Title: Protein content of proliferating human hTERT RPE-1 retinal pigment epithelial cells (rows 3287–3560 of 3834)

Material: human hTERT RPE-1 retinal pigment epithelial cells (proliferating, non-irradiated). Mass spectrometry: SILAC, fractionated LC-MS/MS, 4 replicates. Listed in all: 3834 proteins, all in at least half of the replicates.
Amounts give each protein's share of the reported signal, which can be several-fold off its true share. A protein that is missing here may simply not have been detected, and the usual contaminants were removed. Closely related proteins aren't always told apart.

Chitobiosyldiphosphodolichol beta-mannosyltransferase (ALG1): 4.5 ppm, seen in 2 of 4; Vacuolar protein sorting-associated protein 18 homolog (VPS18): 4.5 ppm; 5'-3' exoribonuclease 1 (XRN1): 4.5 ppm, seen in 2 of 4; Ribosomal protein uL30-like (RPL7L1): 4.5 ppm, seen in 3 of 4; Borealin (CDCA8): 4.5 ppm; Phosphoglucomutase-like protein 5 (PGM5): 4.5 ppm; Synaptogyrin-2 (SYNGR2): 4.5 ppm, seen in 2 of 4; Histone-lysine N-methyltransferase NSD2 (NSD2): 4.5 ppm, seen in 3 of 4; Chitinase domain-containing protein 1 (CHID1): 4.5 ppm; Pre-mRNA-splicing factor ATP-dependent RNA helicase DHX16 (DHX16): 4.5 ppm, seen in 2 of 4; Leukocyte elastase inhibitor (SERPINB1): 4.5 ppm, seen in 3 of 4; Delta(3,5)-Delta(2,4)-dienoyl-CoA isomerase, mitochondrial (ECH1): 4.5 ppm, seen in 3 of 4; Death-associated protein kinase 3 (DAPK3): 4.5 ppm; Lysine-specific demethylase PHF2 (PHF2/PHF8): 4.5 ppm; Ragulator complex protein LAMTOR3 (LAMTOR3): 4.5 ppm; Sodium/hydrogen exchanger 1 (SLC9A1): 4.5 ppm; Sulfhydryl oxidase 2 (QSOX2): 4.5 ppm, seen in 3 of 4.
Regulation of nuclear pre-mRNA domain-containing protein 2 (RPRD2): 4.5 ppm, seen in 3 of 4; Hyccin (HYCC1): 4.4 ppm; Nidogen-2 (NID2): 4.4 ppm, seen in 3 of 4; Ribosome quality control complex subunit NEMF (NEMF): 4.4 ppm, seen in 3 of 4; Arf-GAP with SH3 domain, ANK repeat and PH domain-containing protein 1 (ASAP1): 4.4 ppm; Polypeptide N-acetylgalactosaminyltransferase 1 (GALNT1): 4.4 ppm, seen in 3 of 4; DNA dC->dU-editing enzyme APOBEC-3C (APOBEC3C): 4.4 ppm; Neurobeachin (NBEA): 4.4 ppm; GTP-binding protein Rheb (RHEB): 4.4 ppm; Metalloproteinase inhibitor 2 (TIMP2): 4.4 ppm; U3 small nucleolar RNA-associated protein 15 homolog (UTP15): 4.4 ppm; Ankyrin repeat domain-containing protein 13A (ANKRD13A): 4.4 ppm; Glucosamine 6-phosphate N-acetyltransferase (GNPNAT1): 4.4 ppm, seen in 2 of 4; SUZ RNA-binding domain-containing (SZRD1): 4.4 ppm; Ryanodine receptor 2 (RYR2): 4.4 ppm, seen in 3 of 4; Acyl-CoA-binding domain-containing protein 5 (ACBD5): 4.3 ppm, seen in 3 of 4; Phosphatidylinositol-3-phosphate phosphatase MTMR1 (MTMR1): 4.3 ppm, seen in 3 of 4.
Glycogenin-1 (GYG1): 4.3 ppm, seen in 3 of 4; Dedicator of cytokinesis protein 1 (DOCK1): 4.3 ppm, seen in 3 of 4; Oxidation resistance protein 1 (OXR1): 4.3 ppm; Trafficking protein particle complex subunit 11 (TRAPPC11): 4.3 ppm; Cyclin-dependent kinase 17 (CDK17/CDK18): 4.3 ppm, seen in 3 of 4; Elongator complex protein 4 (ELP4): 4.3 ppm; Protein-lysine N-trimethyltransferase SMYD5 (SMYD5): 4.3 ppm; Receptor-interacting serine/threonine-protein kinase 2 (RIPK2): 4.3 ppm, seen in 3 of 4; Kinesin-like protein KIF1C (KIF1C): 4.3 ppm, seen in 3 of 4; Legumain (LGMN): 4.3 ppm; Arginyl-tRNA--protein transferase 1 (ATE1): 4.3 ppm, seen in 3 of 4; ADP-ribosylation factor-binding protein GGA1 (GGA1): 4.3 ppm; Rho guanine nucleotide exchange factor 28 (ARHGEF28): 4.3 ppm, seen in 3 of 4; Lysosomal alpha-glucosidase (GAA): 4.3 ppm; Polynucleotide 5'-hydroxyl-kinase NOL9 (NOL9): 4.2 ppm, seen in 2 of 4; Sodium-coupled neutral amino acid symporter 2 (SLC38A2): 4.2 ppm, seen in 3 of 4; Phosphatidylinositol-3,5-bisphosphate 3-phosphatase MTMR2 (MTMR2): 4.2 ppm, seen in 3 of 4.
Glucose 1,6-bisphosphate synthase (PGM2L1): 4.2 ppm, seen in 3 of 4; Cytoskeleton-associated protein 2 (CKAP2): 4.2 ppm, seen in 3 of 4; Choline transporter-like protein 2 (SLC44A2): 4.2 ppm, seen in 2 of 4; A-kinase anchor protein 8-like (AKAP8L): 4.2 ppm; Coiled-coil domain-containing protein 186 (CCDC186): 4.2 ppm; Lipase maturation factor 2 (LMF2): 4.1 ppm, seen in 2 of 4; Arf-GAP with coiled-coil, ANK repeat and PH domain-containing protein 2 (ACAP2): 4.1 ppm, seen in 3 of 4; Egl nine homolog 1 (EGLN1): 4.1 ppm; Dimethyladenosine transferase (DIMT1): 4.1 ppm, seen in 2 of 4; Collagen alpha-1(I) chain (COL1A1): 4.1 ppm, seen in 3 of 4; Activating signal cointegrator 1 complex subunit 1 (ASCC1): 4.1 ppm, seen in 3 of 4; La-related protein 7 (LARP7): 4.1 ppm, seen in 3 of 4; Cytosolic 5'-nucleotidase 3A (NT5C3A): 4.1 ppm; RUS family member 1 (RUSF1): 4.1 ppm, seen in 3 of 4; E3 ubiquitin-protein ligase UBR5 (UBR5): 4.1 ppm, seen in 3 of 4; Serine/threonine-protein kinase PAK 4 (PAK4): 4.1 ppm; Disintegrin and metalloproteinase domain-containing protein 10 (ADAM10): 4.1 ppm.
Nuclear pore membrane glycoprotein 210 (NUP210): 4 ppm, seen in 2 of 4; Formylglycine-generating enzyme (SUMF1): 4 ppm, seen in 3 of 4; GPI-anchor transamidase component PIGU (PIGU): 4 ppm; Multivesicular body subunit 12A (MVB12A): 4 ppm; Alpha-galactosidase A (GLA): 4 ppm; RAD50-interacting protein 1 (RINT1): 4 ppm; Cyclin-A2 (CCNA2): 4 ppm, seen in 3 of 4; Thymidine kinase, cytosolic (TK1): 4 ppm; Peptidyl-prolyl cis-trans isomerase-like 4 (PPIL4): 4 ppm; Calcium uptake protein 1, mitochondrial (MICU1): 4 ppm, seen in 3 of 4; CDK-activating kinase assembly factor MAT1 (MNAT1): 4 ppm, seen in 3 of 4; RAB11-binding protein RELCH (RELCH): 4 ppm; Phosphatidylinositol 5-phosphate 4-kinase type-2 beta (PIP4K2B): 4 ppm; Centrosomal protein of 97 kDa (CEP97): 4 ppm; Protein 4.1 (EPB41): 4 ppm; 7-dehydrocholesterol reductase (DHCR7): 4 ppm; Thioredoxin, mitochondrial (TXN2): 4 ppm, seen in 3 of 4.
SPRY domain-containing protein 4 (SPRYD4): 4 ppm, seen in 2 of 4; Sarcolemmal membrane-associated protein (SLMAP): 4 ppm, seen in 2 of 4; Major facilitator superfamily domain-containing protein 10 (MFSD10): 3.9 ppm, seen in 3 of 4; SWI/SNF-related matrix-associated actin-dependent regulator of chromatin subfamily D member 2 (SMARCD2): 3.9 ppm, seen in 3 of 4; Collagen alpha-1(XII) chain (COL12A1): 3.9 ppm; Growth factor receptor-bound protein 10 (GRB10): 3.9 ppm, seen in 3 of 4; Cilia- and flagella-associated protein 20 (CFAP20): 3.9 ppm, seen in 2 of 4; Centromere protein F (CENPF): 3.9 ppm, seen in 3 of 4; Mediator of RNA polymerase II transcription subunit 15 (MED15): 3.9 ppm, seen in 2 of 4; Antigen peptide transporter 2 (TAP2): 3.9 ppm; Gamma-adducin (ADD3): 3.9 ppm, seen in 2 of 4; TRAF-type zinc finger domain-containing protein 1 (TRAFD1): 3.9 ppm; DNA primase large subunit (PRIM2): 3.9 ppm; Very-long-chain 3-oxoacyl-CoA reductase (HSD17B12): 3.9 ppm; Triokinase/FMN cyclase (TKFC): 3.9 ppm; Dipeptidyl peptidase 8 (DPP8): 3.9 ppm, seen in 3 of 4; Gigaxonin (GAN): 3.8 ppm.
Pre-mRNA-processing factor 17 (CDC40): 3.8 ppm; Nucleoporin NUP42 (NUP42): 3.8 ppm, seen in 3 of 4; tRNA-splicing endonuclease subunit Sen34 (TSEN34): 3.8 ppm, seen in 2 of 4; DnaJ homolog subfamily C member 11 (DNAJC11): 3.8 ppm, seen in 3 of 4; Palmdelphin (PALMD): 3.8 ppm, seen in 3 of 4; Replication factor C subunit 1 (RFC1): 3.8 ppm, seen in 2 of 4; Tight junction-associated protein 1 (TJAP1): 3.8 ppm; Cyclin-dependent kinase 2-interacting protein (CINP): 3.8 ppm, seen in 3 of 4; Cytochrome c oxidase assembly protein COX11, mitochondrial (COX11): 3.8 ppm, seen in 3 of 4; PCNA-associated factor (PCLAF): 3.8 ppm, seen in 2 of 4; Golgin subfamily A member 6-like protein 1 (GOLGA6L1/GOLGA6L6/GOLGA6L22): 3.8 ppm; Tetranectin (CLEC3B): 3.8 ppm, seen in 3 of 4; Protein PRRC2A (PRRC2A): 3.8 ppm, seen in 3 of 4; Cdc42 effector protein 3 (CDC42EP3): 3.8 ppm; GPI ethanolamine phosphate transferase 2, catalytic subunit (PIGG): 3.8 ppm; Alsin (ALS2): 3.8 ppm, seen in 3 of 4; Diphosphomevalonate decarboxylase (MVD): 3.8 ppm, seen in 2 of 4.
THO complex subunit 3 (THOC3): 3.7 ppm; Cullin-7 (CUL7): 3.7 ppm; Serine/threonine-protein kinase 38 (STK38): 3.7 ppm, seen in 3 of 4; [Pyruvate dehydrogenase [acetyl-transferring]]-phosphatase 1, mitochondrial (PDP1): 3.7 ppm, seen in 3 of 4; Craniofacial development protein 1 (CFDP1): 3.7 ppm, seen in 3 of 4; Protein MIX23 (MIX23): 3.7 ppm; Transcriptional regulator QRICH1 (QRICH1): 3.7 ppm, seen in 2 of 4; Zinc finger CCCH domain-containing protein 14 (ZC3H14): 3.7 ppm; UBX domain-containing protein 7 (UBXN7): 3.7 ppm; N-acetylglucosamine-1-phosphotransferase subunit gamma (GNPTG): 3.6 ppm, seen in 3 of 4; Glutathione S-transferase theta-2B (GSTT2B/GSTT2): 3.6 ppm, seen in 3 of 4; Prenylcysteine oxidase 1-like (PCYOX1L): 3.6 ppm; Probable JmjC domain-containing histone demethylation protein 2C (JMJD1C): 3.6 ppm, seen in 3 of 4; Serine/threonine-protein phosphatase 6 regulatory ankyrin repeat subunit C (ANKRD52): 3.6 ppm, seen in 3 of 4; GPI-anchor transamidase component GPAA1 (GPAA1): 3.6 ppm, seen in 3 of 4; Aspartate--tRNA ligase, mitochondrial (DARS2): 3.5 ppm, seen in 2 of 4; A-kinase anchor protein 13 (AKAP13): 3.5 ppm, seen in 3 of 4.
Ubiquilin-2 (UBQLN2): 3.5 ppm, seen in 3 of 4; Ras-related protein Rab-12 (RAB12): 3.5 ppm, seen in 2 of 4; Ubiquitin carboxyl-terminal hydrolase 11 (USP11): 3.5 ppm, seen in 3 of 4; Methyl-CpG-binding protein 2 (MECP2): 3.5 ppm, seen in 3 of 4; Guanine nucleotide exchange factor VAV2 (VAV2): 3.5 ppm, seen in 3 of 4; Autophagy-related protein 9A (ATG9A): 3.5 ppm, seen in 3 of 4; 3'-5' RNA helicase YTHDC2 (YTHDC2): 3.5 ppm; Rab GTPase-activating protein 1-like (RABGAP1L): 3.5 ppm; GTPase Era, mitochondrial (ERAL1): 3.5 ppm, seen in 2 of 4; Ubiquitin-like protein ISG15 (ISG15): 3.5 ppm; U3 small nucleolar RNA-associated protein 25 homolog (UTP25): 3.5 ppm, seen in 3 of 4; Protein polybromo-1 (PBRM1): 3.5 ppm; PEST proteolytic signal-containing nuclear protein (PCNP): 3.5 ppm, seen in 2 of 4; Ribosomal oxygenase 1 (RIOX1): 3.4 ppm; Vitamin K-dependent gamma-carboxylase (GGCX): 3.4 ppm, seen in 3 of 4; Coatomer subunit zeta-2 (COPZ2): 3.4 ppm; Kin of IRRE-like protein 1 (KIRREL1): 3.4 ppm, seen in 2 of 4.
Serine/threonine-protein kinase 38-like (STK38L): 3.4 ppm; Aldo-keto reductase family 1 member C3 (AKR1C3): 3.4 ppm; FAS-associated death domain protein (FADD): 3.4 ppm, seen in 3 of 4; Telomerase Cajal body protein 1 (WRAP53): 3.4 ppm, seen in 3 of 4; Interleukin-6 receptor subunit beta (IL6ST): 3.4 ppm, seen in 3 of 4; cAMP-regulated phosphoprotein 19 (ARPP19): 3.4 ppm, seen in 2 of 4; ASNSD1 upstream open reading frame protein (ASDURF): 3.4 ppm, seen in 2 of 4; Four and a half LIM domains protein 1 (FHL1): 3.4 ppm; Dynein axonemal assembly factor 10 (DNAAF10): 3.4 ppm, seen in 3 of 4; Alanine--tRNA ligase, mitochondrial (AARS2): 3.4 ppm; DnaJ homolog subfamily C member 1 (DNAJC1): 3.4 ppm, seen in 2 of 4; Leucine-rich repeat-containing protein 40 (LRRC40): 3.4 ppm, seen in 3 of 4; 5-hydroxymethyl-dUMP N-hydrolase (DNPH1): 3.4 ppm, seen in 3 of 4; Ras-related protein Rab-1A (RAB1A): 3.4 ppm, seen in 2 of 4; ATP-dependent RNA helicase DDX54 (DDX54): 3.3 ppm, seen in 2 of 4; Syntaxin-18 (STX18): 3.3 ppm, seen in 2 of 4; Vacuolar protein sorting-associated protein 37A (VPS37A): 3.3 ppm, seen in 3 of 4.
Tumor necrosis factor receptor superfamily member 10D (TNFRSF10D): 3.3 ppm, seen in 3 of 4; NFX1-type zinc finger-containing protein 1 (ZNFX1): 3.3 ppm; Zinc finger protein 330 (ZNF330): 3.3 ppm, seen in 3 of 4; Geranylgeranyl pyrophosphate synthase (GGPS1): 3.3 ppm; Vacuolar fusion protein CCZ1 homolog (CCZ1/CCZ1B): 3.3 ppm, seen in 3 of 4; Programmed cell death protein 6 (PDCD6): 3.3 ppm, seen in 2 of 4; E3 ubiquitin-protein ligase BRE1B (RNF40): 3.3 ppm, seen in 3 of 4; RNA-binding protein NOB1 (NOB1): 3.3 ppm, seen in 3 of 4; Three-prime repair exonuclease 1 (TREX1): 3.3 ppm, seen in 2 of 4; 14 kDa phosphohistidine phosphatase (PHPT1): 3.3 ppm, seen in 2 of 4; Alpha-N-acetylgalactosaminidase (NAGA): 3.3 ppm, seen in 2 of 4; von Hippel-Lindau disease tumor suppressor (VHL): 3.3 ppm, seen in 3 of 4; Carnitine O-acetyltransferase (CRAT): 3.3 ppm, seen in 2 of 4; Protein LRATD2 (LRATD2): 3.2 ppm, seen in 3 of 4; PX domain-containing protein kinase-like protein (PXK): 3.2 ppm, seen in 2 of 4; RNA polymerase II subunit A C-terminal domain phosphatase (CTDP1): 3.2 ppm, seen in 3 of 4; ADP-ribosylation factor GTPase-activating protein 3 (ARFGAP3): 3.2 ppm, seen in 2 of 4.
V-type proton ATPase subunit E 1 (ATP6V1E1): 3.2 ppm, seen in 2 of 4; Protein AATF (AATF): 3.2 ppm, seen in 2 of 4; Vacuolar protein sorting-associated protein 26C (VPS26C): 3.2 ppm; Sorting nexin-4 (SNX4): 3.2 ppm; Isobutyryl-CoA dehydrogenase, mitochondrial (ACAD8): 3.2 ppm, seen in 3 of 4; Estradiol 17-beta-dehydrogenase 11 (HSD17B11): 3.2 ppm; TSC22 domain family protein 2 (TSC22D2): 3.2 ppm, seen in 2 of 4; Asparaginyl-tRNA synthetase (NARS2): 3.2 ppm, seen in 2 of 4; Programmed cell death 1 ligand 1 (CD274): 3.2 ppm; Nucleolar protein 16 (NOP16): 3.2 ppm, seen in 2 of 4; SURP and G-patch domain-containing protein 1 (SUGP1): 3.2 ppm; MIF4G domain-containing protein (MIF4GD): 3.1 ppm; Ubiquitin-associated protein 1 (UBAP1): 3.1 ppm, seen in 3 of 4; Melanophilin (MLPH): 3.1 ppm, seen in 2 of 4; Lysophospholipid acyltransferase 5 (LPCAT3): 3.1 ppm, seen in 2 of 4; eEF1A lysine and N-terminal methyltransferase (METTL13): 3.1 ppm; RAD51-associated protein 1 (RAD51AP1): 3.1 ppm, seen in 3 of 4.
E3 ubiquitin-protein ligase HECTD3 (HECTD3): 3.1 ppm, seen in 2 of 4; Nucleoporin SEH1 (SEH1L): 3.1 ppm, seen in 2 of 4; Kinesin-like protein KIF3B (KIF3B): 3.1 ppm, seen in 3 of 4; Apoptosis regulator BAX (BAX): 3.1 ppm, seen in 2 of 4; Centrosomal protein of 131 kDa (CEP131): 3.1 ppm, seen in 2 of 4; Serine/threonine-protein phosphatase 2B catalytic subunit beta isoform (PPP3CB): 3.1 ppm, seen in 2 of 4; Poly(A) RNA polymerase, mitochondrial (MTPAP): 3.1 ppm, seen in 2 of 4; Histone PARylation factor 1 (HPF1): 3.1 ppm, seen in 3 of 4; Glioma pathogenesis-related protein 1 (GLIPR1): 3.1 ppm, seen in 2 of 4; E3 ubiquitin-protein ligase RNF31 (RNF31): 3.1 ppm, seen in 3 of 4; Vesicle transport protein USE1 (USE1): 3.1 ppm, seen in 3 of 4; Rho GTPase-activating protein 7 (DLC1): 3 ppm, seen in 2 of 4; Probable RNA polymerase II nuclear localization protein SLC7A6OS (SLC7A6OS): 3 ppm; Alpha-1,3-mannosyl-glycoprotein 2-beta-N-acetylglucosaminyltransferase (MGAT1): 3 ppm, seen in 2 of 4; Ethanolamine-phosphate cytidylyltransferase (PCYT2): 3 ppm, seen in 3 of 4; Matrix remodeling-associated protein 8 (MXRA8): 3 ppm, seen in 2 of 4; Acyl-CoA-binding protein (DBI): 3 ppm, seen in 3 of 4.
Histone deacetylase 2 (HDAC2): 3 ppm, seen in 2 of 4; SURP and G-patch domain-containing protein 2 (SUGP2): 3 ppm, seen in 3 of 4; Cyclin-dependent kinase-like 5 (CDKL5): 3 ppm, seen in 2 of 4; [F-actin]-monooxygenase MICAL3 (MICAL3): 3 ppm; AP-1 complex subunit sigma-2 (AP1S2): 3 ppm, seen in 3 of 4; Prolyl 3-hydroxylase 2 (P3H2): 3 ppm, seen in 3 of 4; E3 SUMO-protein ligase NSE2 (NSMCE2): 2.9 ppm, seen in 3 of 4; NEDD8-conjugating enzyme UBE2F (UBE2F): 2.9 ppm, seen in 3 of 4; Telomeric repeat-binding factor 2-interacting protein 1 (TERF2IP): 2.9 ppm, seen in 3 of 4; Ras-related protein Rab-4A (RAB4A): 2.9 ppm, seen in 3 of 4; DNA replication complex GINS protein PSF1 (GINS1): 2.9 ppm; Methylthioribulose-1-phosphate dehydratase (APIP): 2.9 ppm, seen in 3 of 4; Lysyl oxidase homolog 1 (LOXL1): 2.9 ppm; Galectin-3-binding protein (LGALS3BP): 2.9 ppm; Nucleoside diphosphate kinase homolog 7 (NME7): 2.9 ppm, seen in 2 of 4; Peptidyl-prolyl cis-trans isomerase FKBP1A (FKBP1A): 2.9 ppm, seen in 3 of 4; ELL-associated factor 1 (EAF1): 2.9 ppm, seen in 3 of 4.
Proton-coupled zinc antiporter SLC30A9, mitochondrial (SLC30A9): 2.9 ppm; Pyruvate dehydrogenase protein X component, mitochondrial (PDHX): 2.8 ppm, seen in 2 of 4; Vacuolar protein sorting-associated protein 8 homolog (VPS8): 2.8 ppm; HLA class I histocompatibility antigen, C alpha chain (HLA-C): 2.8 ppm, seen in 2 of 4; Regulator of nonsense transcripts 3B (UPF3B): 2.8 ppm, seen in 2 of 4; RNA ligase 1 (RLIG1): 2.8 ppm, seen in 2 of 4; Transformation/transcription domain-associated protein (TRRAP): 2.8 ppm, seen in 3 of 4; 2-(3-amino-3-carboxypropyl)histidine synthase subunit 1 (DPH1): 2.8 ppm, seen in 3 of 4; 3-ketoacyl-CoA thiolase, peroxisomal (ACAA1): 2.8 ppm, seen in 3 of 4; E3 ubiquitin-protein ligase CBL (CBL): 2.8 ppm, seen in 3 of 4; Lysine-specific demethylase 2A (KDM2A): 2.8 ppm, seen in 2 of 4; Proline-, glutamic acid- and leucine-rich protein 1 (PELP1): 2.8 ppm, seen in 2 of 4; Latent-transforming growth factor beta-binding protein 3 (LTBP3): 2.8 ppm; BRISC and BRCA1-A complex member 1 (BABAM1): 2.7 ppm, seen in 2 of 4; Dolichol-phosphate mannosyltransferase subunit 3 (DPM3): 2.7 ppm, seen in 3 of 4; FAD synthase (FLAD1): 2.7 ppm; Probable bifunctional dTTP/UTP pyrophosphatase/methyltransferase protein (ASMTL): 2.7 ppm.
Mesoderm induction early response protein 1 (MIER1): 2.7 ppm, seen in 2 of 4; Ras-related protein Rab-8A (RAB8A): 2.7 ppm, seen in 2 of 4; Interferon-induced 35 kDa protein (IFI35): 2.7 ppm, seen in 3 of 4; Glutamine-dependent NAD(+) synthetase (NADSYN1): 2.7 ppm, seen in 3 of 4; Low-density lipoprotein receptor-related protein 10 (LRP10): 2.7 ppm; Coiled-coil domain-containing protein 86 (CCDC86): 2.7 ppm, seen in 2 of 4; SH2/SH3 adapter protein NCK1 (NCK1): 2.7 ppm, seen in 3 of 4; Tumor necrosis factor receptor superfamily member 10B (TNFRSF10B): 2.6 ppm, seen in 3 of 4; Dynein axonemal heavy chain 6 (DNAH6): 2.6 ppm, seen in 2 of 4; Conserved oligomeric Golgi complex subunit 1 (COG1): 2.6 ppm, seen in 3 of 4; KH domain-containing, RNA-binding, signal transduction-associated protein 3 (KHDRBS3): 2.6 ppm; Adenylyltransferase and sulfurtransferase MOCS3 (MOCS3): 2.6 ppm, seen in 3 of 4; Coronin-7 (CORO7): 2.6 ppm, seen in 3 of 4; Long-chain-fatty-acid--CoA ligase 1 (ACSL1): 2.6 ppm; E3 ubiquitin-protein ligase ARIH2 (ARIH2): 2.6 ppm, seen in 3 of 4; HEAT repeat-containing protein 5A (HEATR5A): 2.6 ppm, seen in 3 of 4; Outer dynein arm-docking complex subunit 2 (ODAD2): 2.6 ppm, seen in 2 of 4.
Sodium/calcium exchanger 1 (SLC8A1): 2.6 ppm, seen in 3 of 4; Proteasome subunit beta type-6 (PSMB6): 2.6 ppm, seen in 2 of 4.